**Homo sapiens ZNF385A, Zinc finger protein 385A [Q96PM9]**

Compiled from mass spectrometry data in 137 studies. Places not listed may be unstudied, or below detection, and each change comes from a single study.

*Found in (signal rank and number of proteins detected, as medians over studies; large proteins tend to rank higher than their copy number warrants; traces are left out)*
neural retina | rank 330 of 810 (1 study)
COR-L24 cells | rank 1500 of 8500 (1 study)
urothelial cells | rank 2000 of 7500 (1 study)
urothelial cells (Homo sapiens with BK polyomavirus) | rank 2100 of 7500 (1 study)
WaGa cells (Homo sapiens with Merkel cell polyomavirus) | rank 1800 of 4200 (1 study)
T-ALL cells | rank 2600 of 7500 (1 study)
HSC-6 cells | rank 1900 of 3200 (1 study)
UT-7 cells | rank 2600 of 5900 (1 study)
KYSE-270 cells | rank 3000 of 8300 (1 study)
cancer cell lines | rank 2900 of 7300 (1 study)
HEL92.1.7 cells | rank 2800 of 5800 (1 study)
HEL cells | rank 2700 of 5500 (1 study)
Merkel cell carcinoma xenograft tumor (Homo sapiens with Mus musculus) | rank 3800 of 11000 (1 study)
THP-1 cells | rank 2900 of 6100 (3 studies, 2200 to 3700)
BeWo b30 cells | rank 2200 of 3300 (1 study)
MKL-1 cells (Homo sapiens with Merkel cell polyomavirus) | rank 2400 of 3900 (1 study)
MCF7 cells | rank 3700 of 8000 (5 studies, 770 to 5200)
K562 cells | rank 3400 of 6200 (15 studies, middle half 3000 to 4000)
HCT116 cells | rank 3900 of 8100 (8 studies, middle half 3500 to 4300)
MUTZ-3 cells | rank 2900 of 4200 (1 study)
HaCaT cells | rank 3900 of 7500 (4 studies, 2500 to 4400)
T47D cells | rank 3300 of 5300 (4 studies, 2400 to 3900)
K029A cells | rank 3600 of 6300 (1 study)
N/TERT-1 keratinocytes | rank 3800 of 6900 (1 study)
HT-29 cells | rank 4000 of 7500 (1 study)
hESC-derived organoids | rank 4000 of 7200 (1 study)
articular chondrocytes | rank 4000 of 7200 (1 study)
A431 cells | rank 4200 of 8000 (2 studies, 3600 to 4900)
BT-474 cells | rank 4100 of 7300 (2 studies, 3200 to 5000)
22Rv1 cells | rank 3500 of 5100 (1 study)
SW480 cells | rank 4400 of 7900 (5 studies, 2200 to 5200)
A375 cells | rank 4200 of 6800 (7 studies, 2000 to 5100)
SET-2 cells | rank 4000 of 5900 (1 study)
MFM223 and MDA-MB-231 cells | rank 4300 of 6900 (1 study)
iPSC-derived microglia | rank 4200 of 6700 (2 studies, 3800 to 4700)
Calu-3 cells | rank 4400 of 7400 (1 study)
colon cancer cells | rank 4100 of 6100 (1 study)
HEK293 cells | rank 4900 of 8800 (6 studies, 3400 to 5800)
2-cell embryo | rank 4100 of 6100 (1 study)
organotypic epidermis | rank 4300 of 6700 (1 study)
QBI-293 cells | rank 4400 of 7000 (1 study)
germinal vesicle oocytes | rank 4200 of 6000 (1 study)
OV231 cells | rank 4600 of 7200 (1 study)
Flp-In T-REx 293 cells | rank 4900 of 8300 (1 study)
skin organoid epidermis | rank 4500 of 7100 (1 study)
THP-1 macrophages | rank 4600 of 7100 (1 study)
1321N1 cells | rank 5700 of 11000 (1 study)
MCF7 and T47D cells | rank 4800 of 7400 (1 study)
A2780 cells | rank 4900 of 7600 (2 studies, 4500 to 5400)
MAST109 cells | rank 5300 of 8700 (1 study)
HEK293T cells | rank 4800 of 6900 (2 studies, 4400 to 5200)
microglia | rank 5000 of 7200 (1 study)
NCI-H660 cells | rank 5700 of 9500 (1 study)
Calu-3 cells (Homo sapiens with Severe acute respiratory syndrome coronavirus 2) | rank 5100 of 7400 (1 study)
TT cells | rank 5300 of 8100 (1 study)
MD55A3 cells | rank 5200 of 7700 (1 study)
NALM-6 cells | rank 5400 of 8100 (1 study)
SW620 cells | rank 5400 of 7900 (1 study)
SEM cells | rank 5500 of 8100 (1 study)
prostate cancer cells | rank 6100 of 9600 (1 study)
mammary xenograft tumor (Homo sapiens with Mus musculus) | rank 5600 of 8100 (1 study)
Mast97 cells | rank 5800 of 8700 (1 study)
KCNR cells | rank 5900 of 8700 (1 study)
iPSC-derived dopaminergic neurons | rank 5900 of 8800 (1 study)
SH-SY5Y cells | rank 6000 of 8700 (1 study)
SK-MEL-28 cells | rank 7000 of 11000 (1 study)
LS180 cells | rank 7400 of 11000 (1 study)

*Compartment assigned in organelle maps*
nucleus | U2OS cells, NCI-H1975 cells, NCI-H2009 cells, Flp-In 293 cells
high-density nucleosol, including ribosome | HCC827 cells, MCF7 cells, NCI-H322 cells, U251 cells

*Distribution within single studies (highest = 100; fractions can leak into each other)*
esophagus cancer cell lines 100, upper aerodigestive tract cancer cell lines 99, haematopoietic and lymphoid cancer cell lines 64, breast cancer cell lines 58, down to liver cancer cell lines 30
SK-BR-3 cells 100, LCC2 cells 59, HCC70 cells 41, HCC1937 cells 32, down to BT-549 cells 16
T47D cells 100, HCC1419 cells 82, HCC1143 cells 33, SUM149PT cells 32, down to BT-20 cells 22
SUM185PE cells 100, MDA-MB-453 cells 76, HCC1937 cells 40, HCC2157 cells 25, down to BT-549 cells 20
UT-7 cells 100, HEL92.1.7 cells 85, THP-1 cells 45, SET-2 cells 37, down to EOL-1 cells 3
RPMI-8402 cells 100, P12-ICHIKAWA cells 85, COG-LL-332h cells 79, BE-13 cells 69, down to TALL-104 cells 11
COR-L24 cells 100, KYSE-270 cells 33, TT cells 8, SU.86.86 cells 1
CAL-33 cells 100, HEK293T cells 17, SK-N-AS cells 17, Jurkat cells 2
fractions of neural stem cells: nucleus 100, cytosol 57, whole 45
MOLM-16 cells 100, K562 cells 84, NOMO-1 cells 34

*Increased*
gefitinib (48 h) vs untreated, both with control siRNA, in human A431 epidermoid carcinoma cells: 1.3-fold (n=3)
EBV infection (4 days) vs uninfected, in primary B cells isolated from human peripheral blood and cultured: 2.2-fold (n=3)
EBV infection (7 days) vs uninfected, in primary B cells isolated from human peripheral blood and cultured: 2.1-fold (n=3)
embryoid body differentiation vs undifferentiated stem cells, in embryoid bodies differentiated from human H9 embryonic stem cells vs human H9 embryonic stem cells: 1.7-fold (n=3)
embryoid body differentiation vs undifferentiated stem cells, in embryoid bodies differentiated from human HS980 embryonic stem cells vs human HS980 embryonic stem cells: 1.7-fold (n=3)
gefitinib-resistant HCC827/GR vs parental HCC827, in human HCC827 lung adenocarcinoma cells: 2.5-fold (n=3)
chronic heat stress 39 °C for 4 days vs 37 °C, wild type, in human HEK293T cells: 1.6-fold (n=3)
chronic heat stress 39 °C for 4 days vs 37 °C, Hsp90α knockout, in human HEK293T cells: 1.5-fold (n=3)
chronic heat stress 39 °C for 4 days vs 37 °C, Hsp90β knockout, in human HEK293T cells: 1.5-fold (n=3)
narciclasine (24 h) vs DMSO, in human HMC3 microglial cells: 1.8-fold (n=3)
day 2 vs day 0 of neuronal differentiation, in H9 human embryonic stem cells differentiating into induced neurons by NGN2 induction: 2.1-fold (n=2)
day 4 vs day 0 of neuronal differentiation, in H9 human embryonic stem cells differentiating into induced neurons by NGN2 induction: 3.1-fold (n=2)
day 6 vs day 0 of neuronal differentiation, in H9 human embryonic stem cells differentiating into induced neurons by NGN2 induction: 3.4-fold (n=2)
day 8 vs day 0 of neuronal differentiation, in H9 human embryonic stem cells differentiating into induced neurons by NGN2 induction: 6.1-fold (n=2); this study has 2 more such comparisons
day 17 of differentiation vs day 0, in human induced pluripotent stem cells differentiated into keratinocytes in culture: 6.9-fold (n=5)
passage 0 vs day 17 of differentiation, in human induced pluripotent stem cells differentiated into keratinocytes in culture: 1.6-fold (n=5)
day 3 of neuronal differentiation vs undifferentiated iPSCs, in human KOLF2.1J iPSCs differentiated into neurons in culture: 1.8-fold (n=5)
day 7 of neuronal differentiation vs undifferentiated iPSCs, in human KOLF2.1J iPSCs differentiated into neurons in culture: 2.8-fold (n=5)
day 10 of neuronal differentiation vs undifferentiated iPSCs, in human KOLF2.1J iPSCs differentiated into neurons in culture: 2.4-fold (n=5)
day 14 of neuronal differentiation vs undifferentiated iPSCs, in human KOLF2.1J iPSCs differentiated into neurons in culture: 2.2-fold (n=5); this study has 2 more such comparisons
day 5 vs day 0 of doxycycline-induced NGN3 differentiation, in human NGN3-inducible iPSC-derived neurons (NGN3m line) differentiated in culture: quantified only in Day 5 (n=3)
day 5 vs day 3 of doxycycline-induced NGN3 differentiation, in human NGN3-inducible iPSC-derived neurons (NGN3m line) differentiated in culture: 3.1-fold (n=3)
pitavastatin (24 h) vs DMSO, in LacZ-expressing cells, in chronically BRAF-inhibitor adapted human K029A melanoma cells: 1.4-fold (n=3)
day 15 of differentiation vs day 0, wild type, in human LUHMES cells differentiated towards neurons in culture: quantified only in WT day 15 (n=3)
squamous cell carcinoma vs adenocarcinoma, in early-stage non-small cell lung cancer tumours: 1.4-fold (n=32)
tamoxifen-resistant (TAMR) cells with 4-hydroxytamoxifen vs parental cells in normal medium, in human MCF7 breast cancer cells: 1.7-fold (n=3)
long-term estrogen deprivation vs parental regular medium, in human MCF7 breast cancer cells: 1.9-fold (n=3)
DOT1L inhibitor plus EZH2 inhibitor vs DMSO, in human OCI-Ly18 diffuse large B cell lymphoma cells: 1.5-fold (n=4)
CTCF degradation by IAA (24 h) vs untreated, in human SEM B-cell acute lymphoblastic leukemia cells carrying an auxin-inducible degron on CTCF: 1.4-fold (n=3)
CTCF degradation by IAA (48 h) vs untreated, in human SEM B-cell acute lymphoblastic leukemia cells carrying an auxin-inducible degron on CTCF: 1.6-fold (n=3)
differentiated vs undifferentiated, wild type, in human SH-SY5Y neuroblastoma cells: 2.1-fold (n=3)
heat-inactivated MVA (12 h) vs mock-infected (12 h), in PMA-differentiated human THP-1 macrophages: 1.6-fold (n=2)
PMA-differentiated M0 macrophages vs undifferentiated THP-1 monocytes, in PMA-differentiated human THP-1 macrophages vs human THP-1 cells: 2-fold (n=3)
2% DMSO vs N2B27 medium without DMSO, in human naive pluripotent stem cells differentiated in 2D culture toward trophectoderm: 2.6-fold
Nutlin-3a (24 h) vs DMSO, in parental cells, in human U2OS osteosarcoma cells: 1.6-fold (n=10)
TA shRNA knockdown vs wild type (10 days), in human WaGa Merkel cell carcinoma cells: 1.7-fold (n=3)

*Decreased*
22Rv1 prostate cancer cells vs benign RWPE-1 cells, both in MEM, in human 22Rv1 prostate cancer cells vs human RWPE-1 benign prostate epithelial cells: quantified only in RWPE-1 MEM (n=3)
CR-1-31-B (10 nM, 36 h) vs DMSO, in human A375 melanoma cells: 1.5-fold (n=4)
CR-1-31-B (10 nM, 36 h) vs DMSO, in BRAF-inhibitor-resistant human A375R melanoma cells selected with PLX4032: 1.6-fold (n=4)
RS-35d (20 µM, 24 h) vs DMSO vehicle, in human BxPC-3 pancreatic ductal adenocarcinoma cells: quantified only in Control (n=3)
SARS-CoV-2 infection (24 h) vs mock, in human Calu-3 cells: 1.5-fold (n=3)
covalent PIN1 inhibitor CL41 vs DMSO, in cultured human cells: 1.9-fold (n=2)
covalent PIN1 inhibitor CL71 vs DMSO, in cultured human cells: 1.5-fold (n=2)
covalent PIN1 inhibitor CL74 vs DMSO, in cultured human cells: 1.4-fold (n=2)
toxic epidermal necrolysis vs healthy skin, in pan-cytokeratin-positive keratinocytes laser-microdissected from FFPE skin biopsies of people: 1.5-fold (n=5)
late basophilic stage vs proerythroblast/early basophilic stage, in FACS-sorted erythroid cells from in vitro differentiation of human CD34+ hematopoietic stem and progenitor cells: 1.6-fold (n=4)
auxin-induced UPF1 depletion (24 h) vs DMSO, in human HCT116 cells with auxin-inducible degron-tagged UPF1: 1.6-fold (n=4)
BI03058451 (1 µM, 24 h) vs DMSO, in human HEK293 cells: 1.3-fold (n=3)
cycloheximide (100 µg/ml, 24 h) vs DMSO, in human HEK293 cells: 1.4-fold (n=3)
CC-885 (1 µM, 24 h) vs DMSO, in human HEK293 cells: 1.4-fold (n=3)
10 µM DUBTAC A1 (48 h) vs DMSO, in human Huh7 cells: 1.6-fold (n=3)
ATG12 knockout vs wild type, in human H9 embryonic stem cell-derived induced neurons at day 20 of differentiation: 1.3-fold (n=4)
day 14 of neuronal induction vs undifferentiated iPSCs, in human iPSC-derived cells carrying doxycycline-inducible NGN2, cultured feeder-free: 1.5-fold (n=3)
LNCaP prostate cancer cells vs benign RWPE-1 cells, both in MEM, in human LNCaP prostate cancer cells vs human RWPE-1 benign prostate epithelial cells: 4.9-fold (n=3)
compound T (48 h) vs DMSO, in human LNCaP cells: 2.3-fold (n=3)
IFN-γ (48 h) vs no IFN-γ, both with PTP4A1 siRNA, in human NCI-H1944 lung adenocarcinoma cells: 1.3-fold (n=3)
compound T (48 h) vs DMSO, in human NCI-H660 cells: 1.9-fold (n=3)
wheldone (1 µM, 24 h) vs DMSO, in human OV231 ovarian cancer cells: 1.9-fold (n=3)
PC3 prostate cancer cells vs benign RWPE-1 cells, both in MEM, in human PC3 prostate cancer cells vs human RWPE-1 benign prostate epithelial cells: quantified only in RWPE-1 MEM (n=3)
KSFM vs MEM culture medium in RWPE-1 cells, in human RWPE-1 benign prostate epithelial cells: 2.1-fold (n=3)
10-fold excess cysteine vs complete medium (24 h), in human SKBR3 cells: 2.1-fold (n=3)
MVA infection (4 h) vs mock-infected (4 h), in PMA-differentiated human THP-1 macrophages: 1.7-fold (n=2)
MVA infection (12 h) vs mock-infected (12 h), in PMA-differentiated human THP-1 macrophages: 3.6-fold (n=2)
MVA infection with cytosine arabinoside (12 h) vs mock-infected (12 h), in PMA-differentiated human THP-1 macrophages: 3.2-fold (n=2)
TBXT-inhibiting DARPin D4 vs control DARPin E3_5, both with IGFBP3 knockout, in human UM-Chor1 chordoma cells expressing Cas9: 1.8-fold (n=3)

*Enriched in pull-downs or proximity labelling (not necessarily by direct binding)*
TRIM24 pull-down vs IgG, in RIME pull-downs from human MCF-7 cells: quantified only in MCF-7 TRIM24 (n=4)
poly(A:U) vs poly(U), in nucleic acid affinity pull-downs from lysates of human THP-1 cells: 38-fold (n=4)

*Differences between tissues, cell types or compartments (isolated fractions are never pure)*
nuclear fraction vs cytoplasmic fraction, in Homo sapiens HEK293F cells: quantified only in nucleus input (n=4)
nucleus vs whole cell input, in human neural stem cells: 2-fold higher (n=4)
nucleus vs cytosol, in human neural stem cells: 1.7-fold higher (n=4)

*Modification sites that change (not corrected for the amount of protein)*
S153 phosphorylation (Q96PM9): GLP-1 (100 nM) vs buffer with 10 mM glucose, in human pancreatic islets from an organ donor: 2.9-fold higher (n=4)
S160 phosphorylation (Q96PM9): 4 days vs 0 min of differentiation, in human pluripotent stem cells differentiating into cerebral organoids: 2-fold higher (n=4)
S160 phosphorylation (Q96PM9): 8 days vs 0 min of differentiation, in human pluripotent stem cells differentiating into cerebral organoids: 2.5-fold higher (n=4)
S160 phosphorylation (Q96PM9): LB-100 (4 µM, 12 h) vs untreated, in human SW-480 colorectal adenocarcinoma cells: 1.6-fold lower (n=4)
S162 phosphorylation (Q96PM9): 1 day vs 0 min of differentiation, in human pluripotent stem cells differentiating into cerebral organoids: 1.6-fold higher (n=4)
S162 phosphorylation (Q96PM9): 4 days vs 0 min of differentiation, in human pluripotent stem cells differentiating into cerebral organoids: 2-fold higher (n=4)
S162 phosphorylation (Q96PM9): 8 days vs 0 min of differentiation, in human pluripotent stem cells differentiating into cerebral organoids: 2.5-fold higher (n=4)
S384 phosphorylation (Q96PM9): 10% serum (10 min) vs untreated, in human BT-474 cells: 2-fold higher (n=4)
S384 phosphorylation (Q96PM9): 10% serum (10 min) vs untreated, in human ML-1 cells: 3.1-fold higher (n=4)
T180 phosphorylation (Q96PM9): LB-100 (4 µM, 12 h) vs untreated, in human SW-480 colorectal adenocarcinoma cells: 2.1-fold higher (n=4)